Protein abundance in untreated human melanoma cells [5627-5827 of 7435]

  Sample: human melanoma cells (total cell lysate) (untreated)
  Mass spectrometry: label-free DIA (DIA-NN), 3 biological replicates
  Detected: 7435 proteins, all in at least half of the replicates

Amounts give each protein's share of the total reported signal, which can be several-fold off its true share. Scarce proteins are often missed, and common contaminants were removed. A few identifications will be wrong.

Zinc finger CCCH domain-containing protein 13 (ZC3H13): 6.4 ppm; Short transient receptor potential channel 4-associated protein (TRPC4AP): 6.4 ppm; TRAF family member-associated NF-kappa-B activator (TANK): 6.4 ppm; MAP kinase-activating death domain protein (MADD): 6.4 ppm; Dihydroxyacetone phosphate acyltransferase (GNPAT): 6.4 ppm; Actin maturation protease (ACTMAP): 6.4 ppm; Solute carrier family 23 member 2 (SLC23A2): 6.4 ppm; Phosphatase and actin regulator 4 (PHACTR4): 6.4 ppm; MTOR-associated protein MEAK7 (MEAK7): 6.4 ppm; GTP-binding protein 10 (GTPBP10): 6.4 ppm, seen in 2 of 3; Melanoma-associated antigen 3 (MAGEA3): 6.4 ppm; Ribosome biogenesis protein NSA2 homolog (NSA2): 6.4 ppm; Microfibrillar-associated protein 3-like (MFAP3L/MFAP3): 6.4 ppm; Homologous-pairing protein 2 homolog (PSMC3IP): 6.4 ppm; Phosphatidate cytidylyltransferase 2 (CDS2): 6.4 ppm; PHD and RING finger domain-containing protein 1 (PHRF1): 6.4 ppm; Large ribosomal subunit protein uL29m (MRPL47): 6.4 ppm, seen in 2 of 3; Mitochondrial import inner membrane translocase subunit Tim10 B (TIMM10B): 6.4 ppm; Bifunctional 3'-5' exonuclease/ATP-dependent helicase WRN (WRN): 6.4 ppm; Acyl-CoA-binding domain-containing protein 5 (ACBD5): 6.4 ppm; DDB1- and CUL4-associated factor 6 (DCAF6): 6.4 ppm; Mitogen-activated protein kinase-binding protein 1 (MAPKBP1): 6.4 ppm; Palmitoyltransferase ZDHHC12 (ZDHHC12): 6.4 ppm; F-box only protein 17 (FBXO17): 6.3 ppm; Copine-8 (CPNE8): 6.3 ppm; Trafficking protein particle complex subunit 2 (TRAPPC2/TRAPPC2B): 6.3 ppm; F-box only protein 4 (FBXO4): 6.3 ppm; Class E basic helix-loop-helix protein 40 (BHLHE40): 6.3 ppm; Tensin-2 (TNS2): 6.3 ppm; Ubiquitin-conjugating enzyme E2 E3 (UBE2E3): 6.3 ppm.
Transmembrane protein 131 (TMEM131): 6.3 ppm, seen in 2 of 3; Baculoviral IAP repeat-containing protein 2 (BIRC2): 6.3 ppm; Mitochondrial carrier homolog 1 (MTCH1): 6.3 ppm; Histone-lysine N-methyltransferase EZH2 (EZH2): 6.3 ppm; Sorting nexin-16 (SNX16): 6.3 ppm; FERM domain-containing protein 8 (FRMD8): 6.3 ppm; Ubiquitin-associated and SH3 domain-containing protein B (UBASH3B): 6.3 ppm; Lysosomal cobalamin transport escort protein LMBD1 (LMBRD1): 6.3 ppm; Glutathione S-transferase 3, mitochondrial (MGST3): 6.3 ppm; AMMECR1-like protein (AMMECR1L/AMMECR1): 6.3 ppm; GrpE protein homolog 2, mitochondrial (GRPEL2): 6.3 ppm; Complement C1q tumor necrosis factor-related protein 1 (C1QTNF1): 6.3 ppm; Galactocerebrosidase (GALC): 6.3 ppm; Diacylglycerol kinase alpha (DGKA): 6.3 ppm; tRNA wybutosine-synthesizing protein 3 homolog (TYW3): 6.3 ppm; Rap guanine nucleotide exchange factor 6 (RAPGEF6): 6.3 ppm; 40-kDa huntingtin-associated protein (F8A1): 6.2 ppm; EH domain-binding protein 1-like protein 1 (EHBP1L1): 6.2 ppm; Adrenocortical dysplasia protein homolog (ACD): 6.2 ppm; Adhesion G-protein coupled receptor G6 (ADGRG6): 6.2 ppm; Zinc finger protein 324A (ZNF324): 6.2 ppm; Zinc finger protein 574 (ZNF574): 6.2 ppm; GRB2-associated and regulator of MAPK protein 1 (GAREM1): 6.2 ppm; Transcription factor SPT20 homolog (SUPT20H): 6.2 ppm; Retinol dehydrogenase 13 (RDH13): 6.2 ppm; Syntaxin-16 (STX16): 6.2 ppm; Ubiquitin carboxyl-terminal hydrolase 40 (USP40): 6.2 ppm; High affinity copper uptake protein 1 (SLC31A1): 6.2 ppm; Dynamin-binding protein (DNMBP): 6.2 ppm; Intraflagellar transport protein 172 homolog (IFT172): 6.2 ppm.
CD81 antigen (CD81): 6.2 ppm; Calcineurin-binding protein cabin-1 (CABIN1): 6.2 ppm; Protein kinase C alpha type (PRKCA): 6.2 ppm; Inactive hydroxysteroid dehydrogenase-like protein 1 (HSDL1): 6.2 ppm; Vesicle transport protein SFT2B (SFT2D2): 6.2 ppm; Lysine-specific demethylase RSBN1L (RSBN1L): 6.2 ppm; Syndecan-4 (SDC4): 6.2 ppm; UPF0449 protein C19orf25 (C19orf25): 6.2 ppm; 3-hydroxy-3-methylglutaryl-coenzyme A reductase (HMGCR): 6.2 ppm; Ankyrin repeat domain-containing protein 49 (ANKRD49): 6.1 ppm; Rho GTPase-activating protein 27 (ARHGAP27): 6.1 ppm; UMP-CMP kinase 2, mitochondrial (CMPK2): 6.1 ppm, seen in 2 of 3; Galectin-related protein (LGALSL): 6.1 ppm; Glycosyltransferase 8 domain-containing protein 1 (GLT8D1): 6.1 ppm, seen in 2 of 3; GTPase Era, mitochondrial (ERAL1): 6.1 ppm; Splicing factor ESS-2 homolog (ESS2): 6.1 ppm; Inactive rhomboid protein 2 (RHBDF2): 6.1 ppm; Serine/threonine-protein kinase 17A (STK17A): 6.1 ppm; N-alpha-acetyltransferase 80 (NAA80): 6.1 ppm; DNA repair protein complementing XP-C cells (XPC): 6.1 ppm, seen in 2 of 3; Intraflagellar transport protein 74 homolog (IFT74): 6.1 ppm; FERM domain-containing protein 5 (FRMD5): 6.1 ppm; Dephospho-CoA kinase domain-containing protein (DCAKD): 6.1 ppm; DIS3-like exonuclease 1 (DIS3L): 6.1 ppm; Caspase-10 (CASP10): 6.1 ppm; Zinc finger protein with KRAB and SCAN domains 8 (ZKSCAN8): 6.1 ppm; Serine/threonine-protein phosphatase 2B catalytic subunit gamma isoform (PPP3CC): 6.1 ppm; Ankyrin repeat domain-containing protein 30A (ANKRD30A): 6.1 ppm, seen in 2 of 3; Casein kinase I isoform epsilon (CSNK1E): 6.1 ppm; AKT-interacting protein (AKTIP): 6.1 ppm.
Spindlin interactor and repressor of chromatin-binding protein (SPINDOC): 6.1 ppm; Protein associated with UVRAG as autophagy enhancer (RUBCNL): 6.1 ppm; Chromatin assembly factor 1 subunit B (CHAF1B): 6 ppm; YTH domain-containing protein 1 (YTHDC1): 6 ppm; Pantothenate kinase 2, mitochondrial (PANK2): 6 ppm; RNA-binding protein 12B (RBM12B): 6 ppm, seen in 2 of 3; Proline and serine-rich protein 1 (PROSER1): 6 ppm; Probable E3 ubiquitin-protein ligase HECTD4 (HECTD4): 6 ppm; Stomatin-like protein 2, mitochondrial (STOML2): 6 ppm; Centrosomal protein of 44 kDa (CEP44): 6 ppm; Cdc42 effector protein 1 (CDC42EP1): 6 ppm; Threonylcarbamoyladenosine tRNA methylthiotransferase (CDKAL1): 6 ppm; Cyclic AMP-dependent transcription factor ATF-6 beta (ATF6B): 6 ppm; Stromal interaction molecule 2 (STIM2): 6 ppm; RalA-binding protein 1 (RALBP1): 6 ppm; Protein argonaute-3 (AGO3/AGO2/AGO1): 6 ppm; COX assembly mitochondrial protein homolog (CMC1): 6 ppm; PHD finger protein 14 (PHF14): 6 ppm; Peptidyl-prolyl cis-trans isomerase FKBP11 (FKBP11): 6 ppm; Adenomatous polyposis coli protein (APC): 6 ppm; Non-lysosomal glucosylceramidase (GBA2): 6 ppm; F-box/LRR-repeat protein 7 (FBXL7): 6 ppm; Transcription elongation factor 1 homolog (ELOF1): 5.9 ppm, seen in 2 of 3; AP-4 complex subunit epsilon-1 (AP4E1): 5.9 ppm; Arginine-glutamic acid dipeptide repeats protein (RERE): 5.9 ppm; Cytochrome b-c1 complex subunit 8 (UQCRQ): 5.9 ppm; m-AAA protease-interacting protein 1, mitochondrial (MAIP1): 5.9 ppm; Histone H1.0 (H1-0): 5.9 ppm; U3 small nucleolar ribonucleoprotein protein IMP4 (IMP4): 5.9 ppm, seen in 2 of 3; Core histone macro-H2A.1 (MACROH2A1): 5.9 ppm, seen in 2 of 3.
Sodium bicarbonate cotransporter 3 (SLC4A7): 5.9 ppm; NADH dehydrogenase [ubiquinone] flavoprotein 2, mitochondrial (NDUFV2): 5.9 ppm; S-adenosylmethionine sensor upstream of mTORC1 (SAMTOR): 5.9 ppm, seen in 2 of 3; E3 ubiquitin-protein ligase RNF130 (RNF130): 5.9 ppm; Chaperone Ric-8B (RIC8B): 5.9 ppm; Glutaminyl-peptide cyclotransferase-like protein (QPCTL): 5.9 ppm; Neurobeachin-like protein 2 (NBEAL2): 5.9 ppm; Iduronate 2-sulfatase (IDS): 5.9 ppm; Glucoside xylosyltransferase 1 (GXYLT1): 5.9 ppm; Arpin (ARPIN): 5.9 ppm; Neutral amino acid transporter A (SLC1A4): 5.9 ppm; Elongator complex protein 5 (ELP5): 5.9 ppm; Carboxylesterase 3 (CES3): 5.9 ppm; Alpha-1,6-mannosylglycoprotein 6-beta-N-acetylglucosaminyltransferase A (MGAT5): 5.9 ppm; Metal transporter CNNM3 (CNNM3): 5.9 ppm; Ras-related protein Rab-9B (RAB9B): 5.9 ppm; Serine beta-lactamase-like protein LACTB, mitochondrial (LACTB): 5.9 ppm; Cyclic AMP-dependent transcription factor ATF-2 (ATF2): 5.9 ppm; 18S rRNA aminocarboxypropyltransferase (TSR3): 5.9 ppm; Kelch domain-containing protein 3 (KLHDC3): 5.9 ppm; Histone-lysine N-methyltransferase NSD2 (NSD2): 5.9 ppm; ETS homologous factor (EHF): 5.8 ppm; Regulatory factor X-associated protein (RFXAP): 5.8 ppm; ORM1-like protein 1 (ORMDL1): 5.8 ppm; Frataxin, mitochondrial (FXN): 5.8 ppm; Mitochondrial ribosome-associated GTPase 1 (MTG1): 5.8 ppm; Lysyl oxidase homolog 3 (LOXL3): 5.8 ppm; E3 ubiquitin-protein ligase TRIM38 (TRIM38): 5.8 ppm; Protein DENND6A (DENND6A): 5.8 ppm; NADH dehydrogenase [ubiquinone] 1 alpha subcomplex subunit 10, mitochondrial (NDUFA10): 5.8 ppm.
PIN2/TERF1-interacting telomerase inhibitor 1 (PINX1): 5.8 ppm; Trimeric intracellular cation channel type B (TMEM38B): 5.8 ppm, seen in 2 of 3; Tyrosine-protein kinase ABL1 (ABL1): 5.8 ppm; Transcription factor IIIA (GTF3A): 5.8 ppm; FHF complex subunit HOOK interacting protein 2A (FHIP2A): 5.8 ppm; Probable ATP-dependent RNA helicase DHX35 (DHX35): 5.8 ppm; Band 4.1-like protein 1 (EPB41L1): 5.8 ppm; Probable E3 ubiquitin-protein ligase DTX3 (DTX3): 5.8 ppm; Zinc finger protein AEBP2 (AEBP2): 5.8 ppm; Cyclin-dependent kinase 13 (CDK13): 5.8 ppm; Zinc finger and BTB domain-containing protein 40 (ZBTB40): 5.8 ppm; BTB/POZ domain-containing protein 10 (BTBD10): 5.8 ppm; MICOS complex subunit MIC60 (IMMT): 5.8 ppm; Protein rogdi homolog (ROGDI): 5.8 ppm; Single-strand selective monofunctional uracil DNA glycosylase (SMUG1): 5.8 ppm; Rho GTPase-activating protein 42 (ARHGAP42): 5.8 ppm; Syntaxin-2 (STX2): 5.8 ppm; F-box only protein 11 (FBXO11): 5.8 ppm; Male-specific lethal 1 homolog (MSL1): 5.8 ppm; Arginine/serine-rich coiled-coil protein 2 (RSRC2): 5.8 ppm; Ribonuclease T2 (RNASET2): 5.8 ppm; NF-kappa-B inhibitor-interacting Ras-like protein 1 (NKIRAS1): 5.8 ppm; Mitochondrial import receptor subunit TOM22 homolog (TOMM22): 5.7 ppm; Apoptotic protease-activating factor 1 (APAF1): 5.7 ppm; Cytochrome P450 20A1 (CYP20A1): 5.7 ppm; Uncharacterized protein C1orf50 (C1orf50): 5.7 ppm; Histone deacetylase 7 (HDAC7): 5.7 ppm; DNA dC->dU-editing enzyme APOBEC-3C (APOBEC3C): 5.7 ppm; Ras-related protein Rab-28 (RAB28): 5.7 ppm; Non-homologous end-joining factor 1 (NHEJ1): 5.7 ppm.
Beta-1,4 N-acetylgalactosaminyltransferase 1 (B4GALNT1): 5.7 ppm; Interferon alpha/beta receptor 1 (IFNAR1): 5.7 ppm; Glypican-1 (GPC1): 5.7 ppm; Fragile X messenger ribonucleoprotein 1 (FMR1): 5.7 ppm; Sarcoplasmic/endoplasmic reticulum calcium ATPase regulator ARLN (ARLN): 5.7 ppm, seen in 2 of 3; Zinc finger protein 516 (ZNF516): 5.7 ppm; Fanconi anemia core complex-associated protein 100 (FAAP100): 5.7 ppm; WD repeat and coiled-coil-containing protein (WDCP): 5.7 ppm; Protein NDRG1 (NDRG1): 5.7 ppm; E3 ubiquitin ligase RNF121 (RNF121): 5.7 ppm; Nucleolar protein 10 (NOL10): 5.7 ppm; Guanine nucleotide exchange protein SMCR8 (SMCR8): 5.7 ppm; EEF1A lysine methyltransferase 1 (EEF1AKMT1): 5.7 ppm; GTP-binding protein 2 (GTPBP2): 5.7 ppm; E3 ubiquitin-protein ligase RNF169 (RNF169): 5.7 ppm; Sulfide:quinone oxidoreductase, mitochondrial (SQOR): 5.7 ppm; ORC ubiquitin ligase 1 (OBI1): 5.7 ppm; 2-hydroxyacylsphingosine 1-beta-galactosyltransferase (UGT8): 5.6 ppm; Ergosterol biosynthetic protein 28 homolog (ERG28): 5.6 ppm, seen in 2 of 3; Signal-induced proliferation-associated 1-like protein 3 (SIPA1L3): 5.6 ppm; Complement factor I (CFI): 5.6 ppm.